Saccharomyces cerevisiae YHR138C – Uncharacterized protein YHR138C

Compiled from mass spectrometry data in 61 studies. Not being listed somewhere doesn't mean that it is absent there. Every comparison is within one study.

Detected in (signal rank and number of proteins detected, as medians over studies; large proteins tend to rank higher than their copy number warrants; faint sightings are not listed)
* colonies: no. 310 of 2500 (1 study)
* meiotic cells: no. 950 of 2600 (1 study)
* cultured cells: no. 1300 of 3400 (48 studies, middle half 780 to 2000)

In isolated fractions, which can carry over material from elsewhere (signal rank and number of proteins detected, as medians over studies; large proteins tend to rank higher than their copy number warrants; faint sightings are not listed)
* cultured cells, mitochondria: no. 1100 of 4100 (1 study)

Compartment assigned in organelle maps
* cytosol: yeast cells

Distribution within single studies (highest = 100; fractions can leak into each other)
* fractions of cultured cells: 50 kDa filter retentate 100, 100 kDa filter retentate 50, 30 kDa filter retentate 19

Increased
* tunicamycin (4 h) vs untreated [wild-type Saccharomyces cerevisiae cells grown in SCD medium]: 94x (n=4)
* tunicamycin (2 h) vs untreated [wild-type Saccharomyces cerevisiae cells grown in SCD medium]: 8.1x (n=4)
* rpn4 deletion vs wild type, both untreated [wild-type Saccharomyces cerevisiae cells grown in SCD medium]: 7.8x (n=4)
* tunicamycin (4 h) vs untreated, in rpn4 deletion cells [wild-type Saccharomyces cerevisiae cells grown in SCD medium]: 12x (n=4)
* NatB catalytic subunit (naa20) knockout vs wild type, both in synthetic complete medium at 30 °C [BY4741 yeast cells]: 2.9x (n=4)
* ups1Δ vs wild type [Saccharomyces cerevisiae cells grown in synthetic complete glucose medium]: 2.9x (n=4)
* 42 °C for 60 min vs 25 °C, wild type [Saccharomyces cerevisiae cells]: 7x (n=3)
* 42 °C for 60 min vs 25 °C, Hsf1-depleted Msn2/4-deleted cells [Saccharomyces cerevisiae cells]: 2.7x (n=3)
* 2 h glycerol at 37°C vs glucose, wild type [Saccharomyces cerevisiae BY4741 cells]: 4.1x (n=4)
* desiccated and rehydrated soluble fraction vs total lysate [clarified lysate of Saccharomyces cerevisiae BY4742 cells from log-phase culture]: 2.7x (n=3)
* PSD1 overexpression import stress vs no stress [whole-cell lysates of W303 yeast expressing V5-Pdr3]: 2.1x (n=3)
* glucose starvation in SC medium for 20 h vs exponential growth in glucose medium [haploid Saccharomyces cerevisiae cells grown in SCD medium]: 2.2x (n=4)
* prior heat shock vs no heat shock, 1 h glucose starvation [haploid Saccharomyces cerevisiae cells grown in SCD medium]: 5.8x (n=4)
* prior heat shock vs no heat shock, 20 h glucose starvation [haploid Saccharomyces cerevisiae cells grown in SCD medium]: 4.7x (n=4)
* prior heat shock vs no heat shock, 1 h glucose starvation with antimycin A [haploid Saccharomyces cerevisiae cells grown in SCD medium]: 2.6x (n=4)
* 37 °C vs 23 °C in wild type [mitochondria isolated from Saccharomyces cerevisiae YPH499 cells]: 1.7x (n=4)

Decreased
* two-compartment scale-down system with glucose gradients vs single well-mixed chemostat [glucose-limited chemostat cultures of Saccharomyces cerevisiae CEN.PK113-7D]: 1.6x (n=18)
* Hsf1 depletion with Msn2/Msn4 deletion vs wild type, at 42 °C for 60 min [Saccharomyces cerevisiae cells]: 3x (n=3)
* 2 h recovery vs YPE growth, wild type [Saccharomyces cerevisiae cells]: 2.5x (n=3)
* spe1 deletion vs wild type, both under 6 h nitrogen starvation [Saccharomyces cerevisiae BY4741 yeast cells]: 2.2x (n=4)
* pho81 deletion vs wild type, both under phosphate starvation [Saccharomyces cerevisiae W303-derived yeast cells]: 1.8x (n=3)
* atg13 pho81 double deletion vs wild type, both under phosphate starvation [Saccharomyces cerevisiae W303-derived yeast cells]: 1.6x (n=3)
* atg13 deletion vs wild type, both under nitrogen starvation [Saccharomyces cerevisiae W303-derived yeast cells]: 3.3x (n=3)
* atg13 pho81 double deletion vs wild type, both under nitrogen starvation [Saccharomyces cerevisiae W303-derived yeast cells]: 3.3x (n=3)

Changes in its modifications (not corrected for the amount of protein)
* S41 phosphorylation (P38841): 8 days of starvation vs exponential growth, both untreated [Saccharomyces cerevisiae cells grown in SD medium]: quantified only in day 8 untreated (n=3)
* S41 phosphorylation (P38841): starvation vs exponential growth [Saccharomyces cerevisiae BY4741 cells]: 3.1x higher (n=2)